# NAE 21:0

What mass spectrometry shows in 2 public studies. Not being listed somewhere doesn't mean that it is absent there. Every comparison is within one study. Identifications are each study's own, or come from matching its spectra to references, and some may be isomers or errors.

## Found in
- lung (Mus musculus); 1 study
- liver (Mus musculus); 1 study
- brain (Mus musculus); 1 study